Title: CDH6, Cadherin-6, Homo sapiens

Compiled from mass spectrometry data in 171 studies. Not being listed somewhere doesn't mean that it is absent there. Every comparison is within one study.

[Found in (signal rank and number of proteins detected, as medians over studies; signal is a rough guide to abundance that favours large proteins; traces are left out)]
* KURAMOCHI cells — no. 510 of 5100 (1 study)
* NIH:OVCAR-3 cells — no. 530 of 4900 (1 study)
* SW1710 cells — no. 390 of 2500 (1 study)
* proximal tubular epithelial cells — no. 850 of 6400 (1 study)
* urine — no. 450 of 1700 (8 studies, middle half 270 to 650)
* kidney tubules — no. 780 of 5000 (1 study)
* renal proximal tubular epithelial cells — no. 1200 of 7500 (1 study)
* iris — no. 720 of 2800 (1 study)
* renal proximal tubular epithelial cells (Homo sapiens with BK polyomavirus) — no. 1200 of 7500 (1 study)
* aqueous humor — no. 450 of 940 (4 studies, 200 to 550)
* cerebrospinal fluid — no. 440 of 900 (17 studies, middle half 340 to 540)
* kidney tubulointerstitium — no. 1300 of 6800 (1 study)
* blood plasma — no. 480 of 840 (1 study)
* MRC-5 cells (Homo sapiens with Simian adenovirus Y25 with Severe acute respiratory syndrome coronavirus 2) — no. 1300 of 5900 (1 study)
* amniotic fluid — no. 760 of 1700 (2 studies, 590 to 940)
* valve interstitial cells — no. 1700 of 7600 (1 study)
* OVCAR-3 cells — no. 1900 of 7300 (3 studies, 1000 to 3700)
* kidney — no. 1300 of 3600 (6 studies, 920 to 2000)
* OVSAHO cells — no. 1700 of 5000 (1 study)
* HK-2 cells (Homo sapiens with Severe acute respiratory syndrome coronavirus 2) — no. 1700 of 4300 (1 study)
* kidney cortex — no. 1700 of 4600 (2 studies, 1600 to 1800)
* MRC-5 cells — no. 1900 of 4700 (2 studies, 1800 to 2000)
* CD4+CCR6+ T cells — no. 1900 of 5000 (1 study)
* A-498 cells — no. 2400 of 7400 (1 study)
* motor cortex — no. 1700 of 3000 (1 study)
* TIG-3 cells — no. 2500 of 6700 (1 study)
* coronary artery smooth muscle cells — no. 1900 of 3800 (1 study)
* stem cell-derived islets — no. 2200 of 4700 (1 study)
* occipital artery — no. 2100 of 4200 (1 study)
* H4 cells — no. 2300 of 5100 (1 study)
* WI-38 cells — no. 1600 of 2500 (1 study)
* hepatic stellate cells — no. 2600 of 6400 (1 study)
* glioblastoma — no. 3000 of 8300 (2 studies, 2000 to 4000)
* JHOC-5 cells — no. 2700 of 6900 (2 studies, 2400 to 3000)
* HAP1 cells — no. 2800 of 7100 (7 studies, 1700 to 6500)
* iPSC-derived astrocytes (Homo sapiens with JC polyomavirus) — no. 3000 of 7600 (1 study)
* brainstem organoids — no. 1900 of 3000 (1 study)
* Ishikawa cells — no. 2500 of 5400 (2 studies, 660 to 4400)
* cardiac fibroblasts — no. 2200 of 3900 (1 study)
* ovarian tumor — no. 3200 of 8100 (2 studies, 2800 to 3500)
* cortical organoids — no. 2500 of 4800 (1 study)
* cerebral organoids — no. 3200 of 7200 (4 studies, 2700 to 5000)
* embryonic stem cells — no. 3700 of 9300 (2 studies, 1900 to 5500)
* platelets — no. 2200 of 3100 (1 study)
* prefrontal cortex — no. 3600 of 8500 (1 study)
* induced hepatocytes — no. 3000 of 5900 (1 study)
* stem cell-derived cerebral organoids — no. 2900 of 5600 (1 study)
* Huh7 cells — no. 3600 of 8200 (3 studies, 1700 to 5300)
* SU.86.86 cells — no. 3700 of 7900 (1 study)
* SK-OV-3 cells — no. 2900 of 4900 (1 study)
* induced neurons — no. 3200 of 5900 (3 studies, 2000 to 4800)
* bile duct — no. 2900 of 4600 (1 study)
* SUM159PT cells — no. 3200 of 5300 (1 study)
* IMR-90 cells — no. 3800 of 7500 (1 study)
* dental pulp stem cells — no. 2900 of 4400 (1 study)
* embryoid bodies — no. 3800 of 7200 (1 study)
* temporal artery — no. 2900 of 4200 (1 study)
* pancreas — no. 3600 of 6200 (1 study)
* aortic smooth muscle cells — no. 3400 of 5300 (1 study)
* low-grade serous ovarian carcinoma cell lines — no. 3500 of 5500 (1 study)
* RPE-1 cells — no. 3200 of 4600 (1 study)
* iPSC-derived neurons — no. 3800 of 6600 (1 study)
* iPSC-derived neural cells — no. 4400 of 8300 (1 study)
* white matter — no. 4100 of 6900 (1 study)
* 1BR3-hTERT cells — no. 4200 of 7400 (1 study)
* foreskin fibroblasts — no. 4500 of 7200 (1 study)
* HFFF-TERT fibroblasts (Homo sapiens with human cytomegalovirus) — no. 4600 of 7300 (1 study)
* hippocampal graft (Homo sapiens with Mus musculus) — no. 4700 of 7600 (1 study)
* PEO1 cells — no. 4400 of 6300 (1 study)
* RCC4 cells — no. 4400 of 6300 (1 study)
* Calu-3 cells (Homo sapiens with Severe acute respiratory syndrome coronavirus 2) — no. 4900 of 7400 (1 study)
* kidney tubular epithelial cells — no. 5400 of 9200 (1 study)
* iPSC-derived dopaminergic neurons — no. 5400 of 8800 (1 study)
* TT cells — no. 5500 of 8100 (1 study)

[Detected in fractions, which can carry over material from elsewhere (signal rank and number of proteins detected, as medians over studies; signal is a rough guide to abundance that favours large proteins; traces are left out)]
* iPSC-derived cardiomyocytes, culture medium — no. 170 of 1500 (1 study)
* HFFF-TERT fibroblasts, cell surface — no. 210 of 1900 (2 studies, 190 to 230)
* mesenchymal stromal cells, extracellular vesicles — no. 340 of 2200 (1 study)
* stem cells from human exfoliated deciduous teeth, culture medium — no. 330 of 2100 (1 study)
* cancer-associated fibroblasts, culture medium — no. 510 of 4100 (1 study)
* bronchial epithelial cells, mucus — no. 560 of 4000 (1 study)
* iPSC-derived astrocytes, culture medium — no. 530 of 3100 (1 study)
* urine, extracellular vesicles — no. 420 of 1700 (2 studies, 200 to 640)
* BxPC-3 cells, culture medium — no. 520 of 2600 (1 study)
* WI-26 fibroblasts, culture medium — no. 500 of 2000 (1 study)
* nasal epithelial cells, mucus — no. 930 of 4000 (1 study)
* iPSC-derived motor neurons, synaptosomes — no. 940 of 3300 (1 study)

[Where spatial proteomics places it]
* cytoplasm (UniProt gives cell membrane) — MRC-5 cells
* plasma membrane — HFFF2 cells
* mitochondrion (UniProt gives cell membrane) — iNeurons

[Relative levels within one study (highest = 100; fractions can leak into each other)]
* kidney cancer cell lines 100, ovary cancer cell lines 52, biliary tract cancer cell lines 22, endometrium cancer cell lines 20, down to soft tissue cancer cell lines 2
* MDA-MB-157 cells 100, SUM149PT cells 22, HCC1143 cells 20, CAL-51 cells 19, down to HCC38 cells 14
* embryoid bodies 100, foreskin fibroblasts 44, embryonic stem cells 31
* SU.86.86 cells 100, TT cells 32, KYSE-270 cells 4
* RPE1 cells 100, U2OS cells 4, HEK293T cells 1, HCT116 cells 1
* SNU-182 cells 100, Hep3B cells 80, PH5CH hepatocytes 35, Huh7 cells 22, down to HuH-6 cells 4
* cancer-associated fibroblasts culture medium 100, colorectal cancer cell lines culture medium 20, lung cancer cell lines culture medium 20, pancreatic cancer cell lines culture medium 17
* SNU-182 cells 100, Hep3B cells 80, PH5CH cells 35, Huh7 cells 22, down to PH5CM-LTb1 cells 1
* KURAMOCHI cells 100, NIH:OVCAR-3 cells 80, OVSAHO cells 24, JHOC-5 cells 14, down to CaOV3 cells 3

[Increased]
* 4 months after COVID-19 vs acute phase — serum from human adults depleted of abundant proteins — 2-fold (n=16)
* alpha variant SARS-CoV-2 (7 days) vs not infected — human Calu-3 lung adenocarcinoma cells — 1.3-fold (n=3)
* doxycycline-induced EWSR1-FLI1 knockdown vs untreated — human CHLA-10 Ewing sarcoma cells with doxycycline-inducible EWSR1-FLI1 shRNA — 5.9-fold (n=3)
* L37AY40A mutant anastellin (30 µM, 24 h) vs untreated — conditioned basal media from primary human coronary artery smooth muscle cells — 3.5-fold (n=3)
* cortical organoids (IDMA medium) vs undifferentiated iPSCs — 10-week cortical organoids differentiated from human induced pluripotent stem cells vs human induced pluripotent stem cells (UCLiOO017-A-1 line) — quantified only in IDMA organoid (n=3)
* cortical organoids (BrainPhys medium) vs undifferentiated iPSCs — 10-week cortical organoids differentiated from human induced pluripotent stem cells vs human induced pluripotent stem cells (UCLiOO017-A-1 line) — quantified only in BrainPhys organoid (n=3)
* 14 days of differentiation (PBS) vs undifferentiated — human neural stem cells differentiated in culture for 14 days vs human neural stem cells in culture — 2.1-fold (n=3)
* embryoid bodies vs iPSCs — embryoid bodies differentiated from human hi12 iPSCs vs human hi12 induced pluripotent stem cells — 6.7-fold (n=3)
* embryoid body differentiation vs undifferentiated stem cells — embryoid bodies differentiated from human H9 embryonic stem cells vs human H9 embryonic stem cells — 3.1-fold (n=3)
* embryoid body differentiation vs undifferentiated stem cells — embryoid bodies differentiated from human HS980 embryonic stem cells vs human HS980 embryonic stem cells — 1.4-fold (n=3)
* doxycycline-induced EWSR1-FLI1 knockdown vs untreated — human EW-22 Ewing sarcoma cells with doxycycline-inducible EWSR1-FLI1 shRNA — 3.1-fold (n=3)
* 5 µM FRB44 vs untreated — patient-derived GNS166 glioma stem cells cultured as adherent neural stem cell cultures — 2.3-fold (n=4)
* 5 µM FRB56 vs untreated — patient-derived GNS166 glioma stem cells cultured as adherent neural stem cell cultures — 2.1-fold (n=4)
* chloroquine vs untreated — human Hap1 cells — 2.8-fold (n=2)
* chloroquine vs untreated, both DDI2 knockout — human Hap1 cells — 3.9-fold (n=2)
* TGFB1 (10 ng/mL, 48 h) vs untreated — human HCCLM3 hepatocellular carcinoma cells — 2.9-fold (n=3)
* narciclasine (24 h) vs DMSO — human HMC3 microglial cells — 2.8-fold (n=3)
* 10 mM FAC vs untreated — human Huh7 hepatoma cells — 1.9-fold (n=4)
* 10 mM FAC with copper vs untreated — human Huh7 hepatoma cells — 1.8-fold (n=4)
* induced hepatocytes vs iPSCs, both control — induced hepatocytes differentiated from human iPSCs in culture vs human induced pluripotent stem cells — 3.4-fold (n=5)
* Ngn2-induced neurons (18 days) vs hiPSCs — human hiPSC-derived Ngn2-induced neurons vs human hiPSCs — 4-fold (n=2)
* day 1 vs day 0 of neuronal differentiation — H9 human embryonic stem cells differentiating into induced neurons by NGN2 induction — 1.5-fold (n=2)
* day 2 vs day 0 of neuronal differentiation — H9 human embryonic stem cells differentiating into induced neurons by NGN2 induction — 1.4-fold (n=2)
* day 4 vs day 0 of neuronal differentiation — H9 human embryonic stem cells differentiating into induced neurons by NGN2 induction — 1.5-fold (n=2)
* day 6 vs day 0 of neuronal differentiation — H9 human embryonic stem cells differentiating into induced neurons by NGN2 induction — 1.8-fold (n=2); this study has 3 more such comparisons
* day 7 of neuronal induction vs undifferentiated iPSCs — human iPSC-derived cells carrying doxycycline-inducible NGN2, cultured feeder-free — 1.6-fold (n=3)
* day 14 of neuronal induction vs undifferentiated iPSCs — human iPSC-derived cells carrying doxycycline-inducible NGN2, cultured feeder-free — 4.2-fold (n=3)
* day 3 of neuronal differentiation vs undifferentiated iPSCs — human KOLF2.1J iPSCs differentiated into neurons in culture — quantified only in day 3 (n=5)
* day 7 of neuronal differentiation vs undifferentiated iPSCs — human KOLF2.1J iPSCs differentiated into neurons in culture — quantified only in day 7 (n=5)
* day 10 of neuronal differentiation vs undifferentiated iPSCs — human KOLF2.1J iPSCs differentiated into neurons in culture — quantified only in day 10 (n=5)
* day 14 of neuronal differentiation vs undifferentiated iPSCs — human KOLF2.1J iPSCs differentiated into neurons in culture — quantified only in day 14 (n=5); this study has 2 more such comparisons
* day 5 vs day 0 of doxycycline-induced NGN3 differentiation — human NGN3-inducible iPSC-derived neurons (NGN3m line) differentiated in culture — quantified only in Day 5 (n=3)
* day 5 vs day 3 of doxycycline-induced NGN3 differentiation — human NGN3-inducible iPSC-derived neurons (NGN3m line) differentiated in culture — quantified only in Day 5 (n=3)
* day 11 of differentiation vs day 0 iPSCs — human Ff-I01 iPSCs differentiated into hepatocyte-like cells in 2D culture — 32-fold (n=3)
* day 13 of differentiation vs day 0 iPSCs — human Ff-I01 iPSCs differentiated into hepatocyte-like cells in 2D culture — 38-fold (n=3)
* day 17 of differentiation vs day 0 iPSCs — human Ff-I01 iPSCs differentiated into hepatocyte-like cells in 2D culture — 21-fold (n=2)
* day 21 of differentiation vs day 0 iPSCs — human Ff-I01 iPSCs differentiated into hepatocyte-like cells in 2D culture — 38-fold (n=3)
* 48 h after enzymatic dissociation vs undissociated monolayer — human induced pluripotent stem cell-derived retinal pigment epithelium monolayers — 1.8-fold (n=3)

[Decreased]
* ITM2B knockdown vs control — migrasomes purified from human 786-O renal carcinoma cells — 2-fold (n=3)
* influenza A virus infection (18 h) vs mock — human A549 cells — 2.1-fold (n=3)
* COVID-19 patients vs healthy controls — high-abundance-protein-depleted serum from adult humans — 1.5-fold (n=7)
* triple-negative breast tumor vs matched adjacent non-tumor tissue — surgically resected breast tissue from patients with triple-negative breast cancer — 3.1-fold (n=9)
* subarachnoid hemorrhage vs control — cerebrospinal fluid from human patients — 1.4-fold (n=4)
* STIL vs FOXJ1-negative epithelium — laser-microdissected epithelial cells from human fallopian tube lesions and high-grade serous carcinoma — 3.2-fold (n=8)
* simvastatin (25 µM, 48 h) vs vehicle control — human HepG2 cells — quantified only in control (n=3, technical repeats)
* vaccinia virus 12 h vs 18 h mock — human HFFF-TERT fibroblasts — 1.8-fold (n=3)
* vaccinia virus 18 h vs 18 h mock — human HFFF-TERT fibroblasts — 1.8-fold (n=3)
* vaccinia virus infection (18 h) vs mock — human HFFF-TERT fibroblasts, cell-surface glycoprotein enrichment — 2.1-fold (n=2)
* replicative senescent vs proliferative — NP-40-insoluble fraction of human IMR90 lung fibroblasts — 2-fold (n=4)
* replicative senescent vs proliferative, both ATP-supplemented — NP-40-insoluble fraction of human IMR90 lung fibroblasts — 2-fold (n=4)
* replicative senescent vs proliferative — NP-40-soluble fraction of human IMR90 lung fibroblasts — 1.6-fold (n=4)
* replicative senescent vs proliferative, both ATP-supplemented — NP-40-soluble fraction of human IMR90 lung fibroblasts — 1.7-fold (n=4)
* replicative senescent vs proliferative — total lysate of human IMR90 lung fibroblasts — 1.7-fold (n=4)
* Inflachromene (5 days) vs untreated — proliferative early-passage human IMR90 lung fibroblasts — 2-fold (n=3)
* serum starvation (0.01% FBS, 1 day) vs complete medium — proliferative early-passage human IMR90 lung fibroblasts — 1.7-fold (n=3)
* replicative senescence vs proliferative cells — human IMR90 lung fibroblasts — 2.3-fold (n=4)
* replicative senescence vs proliferative — human IMR90 lung fibroblasts — 1.9-fold (n=4)
* replicative senescence vs proliferative, both treated with 8 uM Bortezomib for 4 h — human IMR90 lung fibroblasts — 1.9-fold (n=4)
* chromophobe renal cell carcinoma tumour vs adjacent healthy kidney tissue — adjacent non-tumour kidney tissue from patients with chromophobe renal cell carcinoma — quantified only in healthy kidney (n=10)
* hypoxia (1% O2, 48 h) vs normoxia at day 20 — iPSC-derived kidney organoids at day 20 of differentiation — 2.6-fold (n=4)
* hepatocellular carcinoma vs intrahepatic cholangiocarcinoma on normal liver — fresh-frozen tumour tissue from patients with liver or bile duct cancers — 42-fold (n=6)
* palbociclib (7 days) vs DMSO — serum-free culture medium of human MDA-MB-231 breast cancer cells — 1.8-fold (n=3)
* TR-57 (150 nM, 48 h) vs DMSO vehicle — human MDA-MB-231 triple-negative breast cancer cells — 2.9-fold (n=11)
* day 59 duct-like organoids vs day 13 pancreatic progenitors — pancreatic cells differentiated in vitro from human embryonic stem cell line HUES8 — 3.6-fold (n=3)
* rosiglitazone vs DMSO (8 days) — in vitro differentiated human SGBS adipocytes — 2.6-fold (n=3)
* FT671 vs DMSO, undifferentiated — human SH-SY5Y neuroblastoma cells — 2.1-fold (n=3)
* MZ1-resistant vs parental — human SUM159 breast cancer cells — 8.9-fold (n=4)
* CKD stage 5 vs healthy controls — urine of adult people — 5-fold (n=6)
* reconditioning with whole blood vs decellularized — tissue-engineered human veins — 1.5-fold (n=15)

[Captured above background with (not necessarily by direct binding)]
* nanoparticle set B enrichment vs no nanoparticles — human cerebrospinal fluid peptides in the flow-through of mixed-mode anion exchange glycopeptide enrichment — 9.1-fold (n=2)
* EMC1-myc (Bpa variants) pull-down vs empty vector control — anti-myc pull-downs from human HEK293T cells — 3.2-fold (n=4)

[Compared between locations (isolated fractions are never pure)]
* CAF secretome vs colorectal cancer cell secretome — Homo sapiens culture medium — 3.4-fold higher (n=9)
* extracellular vesicles vs input CSF — Homo sapiens cerebrospinal fluid — 11-fold lower (n=2, technical repeats)
* FOXJ1-positive vs FOXJ1-negative epithelium — laser-microdissected epithelial cells from human fallopian tube lesions and high-grade serous carcinoma — 2.8-fold lower (n=25)
* foreskin fibroblasts vs H9 embryonic stem cells — Homo sapiens — 1.4-fold higher (n=3)
* KURAMOCHI vs OVSAHO cells — Homo sapiens — 4.1-fold higher (n=6)
* KURAMOCHI vs CAOV3 cells — Homo sapiens — 21-fold higher (n=6)

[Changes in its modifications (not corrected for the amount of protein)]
* S648 phosphorylation (P55285): 2 µM rosiglitazone vs solvent control — differentiated human SGBS adipocytes at day 12 — 4.6-fold lower (n=4)
* S648 phosphorylation (P55285): differentiated adipocytes (solvent) vs preadipocytes — differentiated human SGBS adipocytes at day 12 vs human SGBS preadipocytes — 3.7-fold higher (n=4)
* S786 phosphorylation (P55285): CT45 siRNA vs control siRNA, untreated — human 59M ovarian cancer cells — 1.6-fold lower (n=4)
* S786 phosphorylation (P55285): okadaic acid vs untreated — human retinal pigment epithelial cells — 1.3-fold lower (n=3)
* S786 phosphorylation (P55285): DYRK1A(WT)-SFB overexpression vs parental — human RPE-1 retinal pigment epithelial cells — 3.5-fold higher (n=4)
* S786 phosphorylation (P55285): kinase-dead DYRK1A(K188R)-SFB vs wild-type DYRK1A-SFB overexpression — human RPE-1 retinal pigment epithelial cells — 3.8-fold lower (n=4)
* S786 phosphorylation (P55285): 2 µM rosiglitazone vs solvent control — differentiated human SGBS adipocytes at day 12 — 1.6-fold lower (n=4)
* S786 phosphorylation (P55285): 10 µM L41 (72 h) vs untreated — human U251 glioblastoma cells — 1.6-fold higher (n=4)
* S786 phosphorylation (P55285): 10 µM ALGERNON (72 h) vs untreated — human U251 glioblastoma cells — 1.8-fold lower (n=4)
* S790 phosphorylation (P55285): okadaic acid vs untreated — human retinal pigment epithelial cells — 1.5-fold lower (n=3)
* Y781 phosphorylation (P55285): okadaic acid vs untreated — human retinal pigment epithelial cells — 1.6-fold lower (n=3)